**U11/U12 small nuclear ribonucleoprotein 48 kDa protein (Snrnp48), Mus musculus**

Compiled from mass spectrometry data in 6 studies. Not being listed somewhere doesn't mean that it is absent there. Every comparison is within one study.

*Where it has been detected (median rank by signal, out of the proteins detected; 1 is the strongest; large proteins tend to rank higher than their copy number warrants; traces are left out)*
  naive CD8+ T cells [#360 of 4300 (1 study)]
  Hepa 1-6 cells [#4200 of 7800 (1 study)]
  round spermatids [#4500 of 7000 (1 study)]
  CD4+ T cells [#4700 of 7100 (1 study)]
  spermatocytes [#4700 of 7000 (1 study)]
  hepatoma cells [#5900 of 8600 (1 study)]

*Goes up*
  primary CD4+ T cells from mice transduced with an empty vector | CD3/CD28 activation for 24 h vs non-stimulated, empty vector | 1.7× (n=4)
  primary CD4+ T cells from mice transduced with an empty vector | CD3/CD28 activation for 48 h vs non-stimulated, empty vector | 1.7× (n=4)

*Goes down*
  sorted male germ cells from mouse testis | zygotene vs leptotene spermatocytes | 2× (n=3)